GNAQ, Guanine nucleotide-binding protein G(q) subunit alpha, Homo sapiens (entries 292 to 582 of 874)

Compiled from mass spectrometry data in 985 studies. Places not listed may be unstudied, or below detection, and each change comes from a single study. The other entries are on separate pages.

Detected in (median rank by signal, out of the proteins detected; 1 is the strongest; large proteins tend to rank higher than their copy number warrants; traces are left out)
• Mono-Mac-6 cells [no. 2300 of 6000 (1 study)]
• colorectal tumor [no. 2300 of 6100 (3 studies, 1900 to 2500)]
• colon organoids [no. 2500 of 7500 (1 study)]
• Hs 766T cells [no. 1500 of 2700 (1 study)]
• H441 cells [no. 2600 of 7700 (2 studies, 2400 to 2900)]
• trophectoderm-like cells [no. 2800 of 8600 (1 study)]
• patient-derived tumoroids [no. 2400 of 6600 (1 study)]
• placental villi [no. 1700 of 3200 (1 study)]
• A673 cells [no. 2300 of 5900 (2 studies, 1800 to 2800)]
• MM6 cells [no. 2300 of 5900 (1 study)]
• U251 cells [no. 2200 of 5400 (3 studies, 1900 to 3300)]
• H226 cells [no. 1700 of 3100 (1 study)]
• neural progenitor cells [no. 2600 of 7300 (3 studies, 1600 to 3600)]
• Hs 578T cells [no. 2300 of 5600 (2 studies, 1100 to 3400)]
• endometrium [no. 1900 of 4000 (1 study)]
• prostate cancer organoids [no. 2500 of 7100 (1 study)]
• melanoma [no. 2600 of 7300 (3 studies, 1500 to 4500)]
• NCI-H1975 cells [no. 2700 of 7900 (1 study)]
• kidney organoids [no. 1900 of 3800 (2 studies, 1800 to 1900)]
• hTERT-BJ-5ta fibroblasts [no. 1500 of 2300 (1 study)]
• kidney tubular epithelial cells [no. 2900 of 9200 (1 study)]
• placental villi (Homo sapiens with Zika virus) [no. 1700 of 3200 (1 study)]
• HMC3 cells [no. 2700 of 8100 (2 studies, 1800 to 3700)]
• Kasumi-1 cells [no. 2200 of 5200 (2 studies, 2100 to 2300)]
• IGROV1 cells [no. 2200 of 5200 (1 study)]
• embryonic stem cells [no. 2600 of 7200 (5 studies, 1900 to 5900)]
• HL-60 cells [no. 2300 of 5500 (4 studies, 2000 to 2700)]
• oral squamous cell carcinoma [no. 2100 of 4600 (1 study)]
• pancreatic duct-like organoids [no. 2200 of 5000 (2 studies, 1600 to 2700)]
• KG-1 cells [no. 2400 of 6000 (1 study)]
• hepatic progenitor cells [no. 1800 of 3400 (1 study)]
• HEL92.1.7 cells [no. 2400 of 5800 (1 study)]
• A549 cells [no. 2600 of 7100 (18 studies, middle half 2300 to 3400)]
• hippocampal graft (Homo sapiens with Mus musculus) [no. 2700 of 7600 (1 study)]
• esophagus [no. 2100 of 4600 (4 studies, 920 to 2400)]
• HEK293T cells (Homo sapiens with Severe acute respiratory syndrome coronavirus 2) [no. 2300 of 5200 (1 study)]
• CCRF-CEM cells [no. 1900 of 3600 (1 study)]
• KG-1a cells [no. 2400 of 6000 (1 study)]
• THP-1 macrophages [no. 2300 of 5500 (6 studies, 1600 to 3700)]
• SUM159PT cells [no. 2500 of 6400 (3 studies, 2100 to 3400)]
• transplanted colon organoids [no. 2200 of 4700 (1 study)]
• vertebra [no. 2400 of 5700 (1 study)]
• coronary artery endothelial cells [no. 1700 of 3100 (3 studies, 1200 to 2000)]
• skin fibroblasts [no. 2100 of 4400 (7 studies, 1000 to 2700)]
• MCF-7 cells [no. 2500 of 6400 (19 studies, middle half 2100 to 3200)]
• kidney tubulointerstitium [no. 2600 of 6800 (1 study)]
• UT-7 cells [no. 2400 of 5900 (1 study)]
• bronchial epithelial cells (Homo sapiens with Severe acute respiratory syndrome-related coronavirus) [no. 2300 of 5400 (1 study)]
• fibroblasts (Homo sapiens with Murine respirovirus) [no. 2700 of 7300 (1 study)]
• MV4-11 cells [no. 2700 of 7000 (4 studies, 1500 to 3300)]
• double-positive cells [no. 2400 of 5800 (1 study)]
• articular chondrocytes [no. 2700 of 7200 (1 study)]
• enteroids [no. 2500 of 6300 (1 study)]
• DLD-1 cells [no. 3000 of 8900 (3 studies, 2600 to 3200)]
• bronchial epithelial cells (Homo sapiens with Severe acute respiratory syndrome coronavirus 2) [no. 2300 of 5400 (1 study)]
• A-498 cells [no. 2800 of 7400 (1 study)]
• NCI-H1650 cells [no. 1900 of 3300 (1 study)]
• SCC61 cells [no. 1900 of 3300 (1 study)]
• left ventricle [no. 2600 of 6700 (2 studies, 1700 to 3600)]
• A549 cells (Homo sapiens with Influenza A virus) [no. 3000 of 8600 (3 studies, 2300 to 5900)]
• liver [no. 2300 of 5000 (12 studies, middle half 2000 to 2900)]
• fibroblastic foci [no. 1700 of 2700 (1 study)]
• MUTZ-3 cells [no. 2100 of 4200 (1 study)]
• SW1710 cells [no. 1600 of 2500 (1 study)]
• WaGa cells (Homo sapiens with Merkel cell polyomavirus) [no. 2100 of 4200 (1 study)]
• HEL cells [no. 2400 of 5500 (1 study)]
• H4 cells [no. 2300 of 5100 (1 study)]
• OVCAR-8 cells [no. 2600 of 6300 (2 studies, 1100 to 4100)]
• liver sinusoidal endothelial cells [no. 2700 of 6800 (1 study)]
• brain microvascular endothelial cells [no. 2400 of 5100 (4 studies, 1600 to 2500)]
• HGEK-16 gingival keratinocytes (Homo sapiens with Aggregatibacter aphrophilus) [no. 1900 of 3300 (1 study)]
• bronchial epithelial cells [no. 2200 of 4600 (2 studies, 2000 to 2400)]
• SW620 cells [no. 2800 of 7300 (2 studies, 2700 to 3000)]
• MKL-1 cells (Homo sapiens with Merkel cell polyomavirus) [no. 2100 of 3900 (1 study)]
• GAMG cells [no. 2800 of 7000 (2 studies, 1800 to 3700)]
• mesangial cells [no. 2700 of 6800 (1 study)]
• HAP1 cells [no. 2800 of 7100 (8 studies, middle half 2300 to 3800)]
• sonicate fluid [no. 1700 of 2700 (1 study)]
• LUHMES cells [no. 2300 of 4700 (2 studies, 2000 to 2600)]
• SK-N-BE(2) cells [no. 2700 of 6600 (2 studies, 2600 to 2800)]
• HepaRG cells [no. 1600 of 2400 (1 study)]
• T24 cells [no. 2900 of 7700 (2 studies, 2400 to 3500)]
• LOUCY cells [no. 2000 of 3600 (1 study)]
• KGN cells [no. 2100 of 4100 (3 studies, 1600 to 2700)]
• HGEK-16 gingival keratinocytes [no. 1900 of 3100 (1 study)]
• MD55A3 cells [no. 2900 of 7700 (1 study)]
• pericytes [no. 2700 of 6500 (1 study)]
• RH36 cells [no. 2200 of 4300 (1 study)]
• CD4+ T cells [no. 3000 of 7700 (2 studies, 2300 to 3700)]
• myospheres [no. 1700 of 2500 (1 study)]
• Huh7 cells (Homo sapiens with Severe acute respiratory syndrome coronavirus 2) [no. 3000 of 7600 (1 study)]
• primary hepatocytes [no. 2500 of 5400 (2 studies, 2400 to 2600)]
• HGEK-16 gingival keratinocytes (Homo sapiens with Aggregatibacter actinomycetemcomitans) [no. 2000 of 3300 (1 study)]
• cardiac organoids [no. 2500 of 5200 (2 studies)]
• NIH:OVCAR-3 cells [no. 2400 of 4900 (1 study)]
• 451Lu cells [no. 2200 of 4000 (1 study)]
• 1321N1 cells [no. 3600 of 11000 (1 study)]
• JHOC-5 cells [no. 2800 of 6900 (2 studies, 2000 to 3700)]
• mesenchymal stem cells [no. 2400 of 4800 (4 studies, 780 to 2800)]
• Ishikawa cells [no. 2500 of 5400 (2 studies, 2400 to 2600)]
• skull [no. 2500 of 5100 (1 study)]
• jejunal enteroids [no. 2800 of 6700 (1 study)]
• aortic smooth muscle cells [no. 2500 of 5300 (1 study)]
• brainstem organoids [no. 1900 of 3000 (1 study)]
• induced hepatocytes [no. 2600 of 5900 (1 study)]
• left ventricle myocardium [no. 1800 of 2700 (1 study)]
• iPSC-derived macrophages [no. 2500 of 5300 (3 studies, 1700 to 2500)]
• ventricular zone [no. 1800 of 2600 (1 study)]
• mammary xenograft tumor (Homo sapiens with Mus musculus) [no. 3100 of 8100 (1 study)]
• CHME3 cells [no. 2100 of 3800 (1 study)]
• MEL202 R625G-DEG cells [no. 3100 of 7900 (1 study)]
• thyroid gland [no. 2200 of 4100 (2 studies, 1900 to 2600)]
• osteoblasts [no. 2900 of 7100 (1 study)]
• exocrine pancreas [no. 2700 of 5800 (2 studies, 2000 to 3300)]
• AML cells [no. 2700 of 5800 (4 studies, 750 to 3500)]
• stratum corneum [no. 2100 of 3500 (1 study)]
• prostate cancer cells [no. 3500 of 9600 (1 study)]
• UPMM3 cells [no. 2000 of 3200 (1 study)]
• vertebra bone marrow [no. 2600 of 5400 (1 study)]
• jejunal mucosa [no. 2800 of 6400 (1 study)]
• renal proximal tubular epithelial cells [no. 3100 of 7500 (1 study)]
• MRC-5 cells [no. 2700 of 5900 (1 study)]
• Huh7 cells [no. 3100 of 7500 (8 studies, middle half 2500 to 3400)]
• colon mucosa [no. 2000 of 3300 (3 studies, 2000 to 2200)]
• dermal lymphatic endothelial cells [no. 2400 of 4600 (1 study)]
• SW480 cells [no. 3100 of 7400 (6 studies, 1300 to 3600)]
• bone marrow mesenchymal progenitor cells [no. 2100 of 3500 (1 study)]
• testis [no. 2200 of 3900 (2 studies, 1200 to 3200)]
• HGEK-16 gingival keratinocytes (Homo sapiens with Aggregatibacter aphrophilus with Aggregatibacter actinomycetemcomitans) [no. 2100 of 3300 (1 study)]
• foreskin fibroblasts [no. 2600 of 5100 (2 studies, 1700 to 3400)]
• CD4+ CAR-T cells [no. 2600 of 5100 (1 study)]
• skeletal muscle [no. 2400 of 4400 (2 studies, 2300 to 2500)]
• HT-29 cells [no. 3500 of 9100 (3 studies, 1600 to 4200)]
• OVCAR-3 cells [no. 3400 of 8700 (2 studies, 2500 to 4300)]
• pancreas [no. 2900 of 6300 (2 studies, 2300 to 3500)]
• HEK293T cells [no. 3100 of 7100 (16 studies, middle half 2800 to 3900)]
• LS180 cells [no. 3800 of 11000 (1 study)]
• retinal pigment epithelium [no. 3100 of 7100 (1 study)]
• hepatocytes [no. 2500 of 4800 (4 studies, 1800 to 2800)]
• choroid plexus organoids [no. 2900 of 6300 (1 study)]
• OE33 cells [no. 2700 of 5500 (1 study)]
• U1 cells (Homo sapiens with Human immunodeficiency virus 1) [no. 2900 of 6400 (1 study)]
• renal proximal tubular epithelial cells (Homo sapiens with BK polyomavirus) [no. 3200 of 7500 (1 study)]
• MRC-5 cells (Homo sapiens with Simian adenovirus Y25 with Severe acute respiratory syndrome coronavirus 2) [no. 2800 of 5900 (1 study)]
• NCI-H1568 cells [no. 3100 of 7200 (1 study)]
• SK-N-BE(2) cells (Homo sapiens with Human alphaherpesvirus 3) [no. 2800 of 5600 (1 study)]
• patient-derived glioblastoma cells [no. 2400 of 4100 (1 study)]
• acute myeloid leukemia cells [no. 2400 of 4300 (1 study)]
• OV231 cells [no. 3100 of 7200 (1 study)]
• diffuse intrinsic pontine glioma cells [no. 2100 of 3300 (1 study)]
• EA.hy926 cells [no. 3300 of 7900 (2 studies, 2800 to 3700)]
• internal thoracic artery endothelial cells [no. 2000 of 3000 (1 study)]
• N/TERT keratinocytes [no. 2600 of 4700 (1 study)]
• pelvis [no. 2800 of 5400 (1 study)]
• ovarian clear cell carcinoma cells [no. 2900 of 6100 (1 study)]
• stem cell-derived cerebral organoids [no. 2800 of 5600 (1 study)]
• DAOY cells [no. 2900 of 5900 (2 studies, 2400 to 3400)]
• mobilized peripheral blood CD34+ cells [no. 3400 of 8300 (1 study)]
• QBI-293 cells [no. 3100 of 7000 (1 study)]
• pericytes (Homo sapiens with Severe acute respiratory syndrome coronavirus 2) [no. 3000 of 6500 (1 study)]
• T cells [no. 2600 of 4600 (4 studies, 960 to 3700)]
• UPMM2 cells [no. 2100 of 3000 (1 study)]
• skin tumor [no. 3000 of 6500 (1 study)]
• SK-BR-3 cells [no. 2200 of 3200 (1 study)]
• hTERT RPE-1 cells [no. 3200 of 7100 (3 studies, 1500 to 3900)]
• urothelial cells (Homo sapiens with BK polyomavirus) [no. 3300 of 7500 (1 study)]
• HSMM-C3 cells [no. 2400 of 4100 (1 study)]
• urothelial cells [no. 3300 of 7500 (1 study)]
• nasal epithelium ALI culture [no. 2500 of 4300 (1 study)]
• AGS cells [no. 3100 of 6400 (2 studies, 2900 to 3200)]
• DKFZ-BT66 cells [no. 2900 of 5700 (1 study)]
• pericytes (Homo sapiens with Human immunodeficiency virus 1 with Severe acute respiratory syndrome coronavirus 2) [no. 3100 of 6500 (1 study)]
• TT cells [no. 3400 of 8100 (1 study)]
• cancer-associated fibroblasts [no. 3100 of 6700 (2 studies, 3000 to 3200)]
• ovarian tumor [no. 3300 of 7300 (3 studies, 2200 to 3600)]
• honeycomb cyst airway [no. 2300 of 3500 (1 study)]
• ME-1 cells [no. 2900 of 5800 (1 study)]
• BeWo b30 cells [no. 2400 of 4000 (1 study)]
• JSQ-3 cells [no. 2200 of 3300 (1 study)]
• Merkel cell carcinoma xenograft tumor (Homo sapiens with Mus musculus) [no. 4000 of 11000 (1 study)]
• EGI-1 cells [no. 2900 of 5800 (1 study)]
• DKFZ-BT40 cells [no. 2900 of 5600 (1 study)]
• Huh7 cells (Homo sapiens with SARS coronavirus) [no. 3100 of 6500 (1 study)]
• P12-ICHIKAWA cells [no. 2200 of 3300 (1 study)]
• U-87 MG cells [no. 3500 of 7900 (2 studies, 2800 to 4200)]
• HepG2 cells [no. 3300 of 7200 (15 studies, middle half 2700 to 3900)]
• HSB-2 cells [no. 2300 of 3300 (1 study)]
• HFFF-TERT fibroblasts (Homo sapiens with Human betaherpesvirus 5) [no. 3300 of 7000 (2 studies, 3000 to 3600)]
• BJ-5ta cells [no. 3100 of 6400 (1 study)]
• OCI-AML2 cells [no. 3100 of 6100 (1 study)]
• PLB-985 cells [no. 3000 of 5900 (1 study)]
• myoblasts (Homo sapiens with Zika virus) [no. 2300 of 3300 (1 study)]
• U-937 cells [no. 3100 of 6100 (4 studies, 2200 to 3900)]
• HEK293 cells [no. 3300 of 7100 (28 studies, middle half 2700 to 3900)]
• SCaBER cells [no. 2900 of 5400 (1 study)]
• iPSC-derived podocytes [no. 2300 of 3400 (1 study)]
• H1299 cells [no. 3500 of 7500 (2 studies, 2800 to 4100)]
• MCF7 and T47D cells [no. 3400 of 7400 (1 study)]
• iPSC-derived cardiomyocyte differentiation culture [no. 2600 of 4400 (1 study)]
• PEO1 cells [no. 3200 of 6300 (1 study)]
• 22Rv1 cells [no. 3300 of 6700 (3 studies, 3100 to 3500)]
• HMEC-1 cells [no. 2300 of 3300 (1 study)]
• EOL-1 cells [no. 3100 of 5900 (1 study)]
• myocardium [no. 3100 of 6000 (1 study)]
• MDA-MB-468 cells [no. 3800 of 8800 (2 studies, 3300 to 4200)]
• SK-HEP-1 cells [no. 2400 of 3600 (1 study)]
• nasal epithelium ALI culture (Homo sapiens with Severe acute respiratory syndrome coronavirus 2) [no. 2700 of 4300 (1 study)]
• KURAMOCHI cells [no. 2900 of 5100 (1 study)]
• LGG275 astrocytoma cells [no. 3000 of 5300 (1 study)]
• AC16 cells [no. 3300 of 6500 (2 studies, 2800 to 3800)]
• LS174T cells [no. 3200 of 6000 (1 study)]
• A1847 cells [no. 2700 of 4400 (1 study)]
• SEM cells [no. 3700 of 8100 (1 study)]
• MelJuSo cells [no. 3400 of 6700 (1 study)]
• LPS141 cells [no. 3400 of 6600 (1 study)]
• iPSC-derived myoblasts [no. 3100 of 5700 (1 study)]
• dental pulp stem cells [no. 2700 of 4400 (1 study)]
• OVSAHO cells [no. 2900 of 5000 (1 study)]
• pancreatic stellate cells [no. 2700 of 4200 (1 study)]
• THP-1 macrophages (Homo sapiens with Vaccinia virus) [no. 3600 of 7200 (1 study)]
• CD4+CCR6+ T cells [no. 3000 of 5000 (1 study)]
• synovial membrane [no. 3500 of 7000 (1 study)]
• HaCaT cells (Homo sapiens with Human alphaherpesvirus 1) [no. 3200 of 5800 (1 study)]
• NB4 cells [no. 3200 of 6000 (1 study)]
• jejunal enterocytes [no. 3300 of 6200 (1 study)]
• HEK293 Flp-In cells [no. 3900 of 8400 (1 study)]
• 293T cells [no. 3700 of 7600 (1 study)]
• A375 cells [no. 3400 of 6400 (8 studies, middle half 2900 to 3700)]
• HFF cells infected with parasites (Toxoplasma gondii with Homo sapiens) [no. 2700 of 4000 (1 study)]
• tumor-associated macrophages [no. 2900 of 4700 (2 studies, 1500 to 4200)]
• 293T cells (Homo sapiens with Severe acute respiratory syndrome coronavirus 2) [no. 3700 of 7600 (1 study)]
• luminal progenitor cells [no. 3200 of 5800 (1 study)]
• Calu-3 cells [no. 3700 of 7400 (2 studies, 3100 to 4200)]
• SET-2 cells [no. 3300 of 5900 (1 study)]
• SW1463 cells [no. 4000 of 8600 (1 study)]
• A549-hACE2 cells [no. 3500 of 6700 (1 study)]
• H9 embryonic stem cells [no. 2900 of 4600 (1 study)]
• osteosarcoma cells [no. 3600 of 7100 (1 study)]
• Huh7 cells (Homo sapiens with MERS coronavirus) [no. 3600 of 6900 (1 study)]
• CD34+ hematopoietic stem/progenitor cells [no. 3600 of 7000 (1 study)]
• A549-hACE2 cells (Homo sapiens with Severe acute respiratory syndrome coronavirus 2) [no. 3500 of 6700 (1 study)]
• ES-2 cells [no. 3000 of 4800 (1 study)]
• limbal epithelial stem cells [no. 2800 of 4100 (1 study)]
• Calu-3 cells (Homo sapiens with Severe acute respiratory syndrome coronavirus 2) [no. 3800 of 7500 (2 studies, 3100 to 4400)]
• MDA-MB-231 cells [no. 3400 of 6000 (14 studies, middle half 2500 to 3800)]
• SKM-1 cells [no. 3400 of 6000 (1 study)]
• head and neck squamous cell carcinoma tumor [no. 4200 of 9200 (1 study)]
• HT-1080 cells [no. 4000 of 8500 (2 studies, 3900 to 4200)]
• NCI-H2030 cells [no. 3500 of 6200 (1 study)]
• dermal microvascular endothelial cells [no. 3600 of 6700 (2 studies, 3500 to 3800)]
• left atrium [no. 3200 of 5300 (1 study)]
• K562 cells [no. 3700 of 7000 (15 studies, middle half 2800 to 4600)]
• LM3 cells [no. 3200 of 5300 (1 study)]
• HCT-15 cells [no. 3400 of 5900 (2 studies, 2900 to 4000)]
• SU.86.86 cells [no. 4000 of 7900 (1 study)]
• 1BR3-hTERT cells [no. 3900 of 7400 (1 study)]
• bladder cancer cell lines [no. 3100 of 4900 (1 study)]
• heart left ventricle [no. 3700 of 6800 (2 studies, 3500 to 3900)]
• DU145 cells [no. 3500 of 6200 (2 studies, 3300 to 3800)]
• RCC4 cells [no. 3600 of 6300 (1 study)]
• A2780 cells [no. 3900 of 7300 (3 studies, 2800 to 4300)]
• low-grade serous ovarian carcinoma cell lines [no. 3300 of 5500 (1 study)]
• colon cancer cells [no. 3500 of 6100 (1 study)]
• Flp-In 293 cells [no. 4000 of 7700 (1 study)]
• SKOV3-IP1 cells [no. 3600 of 6300 (1 study)]
• SIG-M5 cells [no. 3500 of 5800 (1 study)]
• BT-549 cells [no. 3900 of 7000 (3 studies, 3100 to 4000)]
• lentoid bodies [no. 4300 of 8700 (1 study)]
• A549 cells (Homo sapiens with Human adenovirus C serotype 5) [no. 3500 of 5600 (1 study)]
• right atrium [no. 3400 of 5200 (2 studies, 3300 to 3400)]
• SNU-C5 cells (Homo sapiens with Escherichia coli) [no. 4500 of 9100 (1 study)]
• SNU-423 cells [no. 3800 of 6600 (1 study)]
• CD8+ CAR-T cells [no. 3700 of 6400 (1 study)]
• cancer cell lines [no. 3900 of 6900 (2 studies, 3500 to 4400)]
• gastric cancer cell lines [no. 4100 of 7500 (1 study)]
• SK-MEL-2 cells [no. 3800 of 6600 (1 study)]
• iPSC-derived astrocytes (Homo sapiens with JC polyomavirus) [no. 4100 of 7600 (1 study)]
• pancreatic cancer cells [no. 3400 of 5100 (2 studies, 2500 to 4400)]
• T47D cells [no. 3300 of 4800 (1 study)]
• PL-21 cells [no. 3600 of 5700 (1 study)]
• skin organoid epidermis [no. 4000 of 7100 (1 study)]
• cervical squamous cell carcinoma cells [no. 3800 of 6300 (1 study)]
• CaOV3 cells [no. 3400 of 5000 (1 study)]
• HCT116 cells [no. 3900 of 6700 (16 studies, middle half 3400 to 4100)]
• AsPC-1 cells [no. 3900 of 6700 (1 study)]
• NT2-D1 cells [no. 3300 of 4800 (1 study)]
• Capan-2 cells [no. 3400 of 4900 (1 study)]
• SNU-C5 cells [no. 4300 of 8000 (1 study)]
• SK-MEL-147 cells [no. 4300 of 8000 (1 study)]
• HPNE cells [no. 3400 of 4900 (1 study)]
• OCI-AML3 cells [no. 3800 of 6000 (1 study)]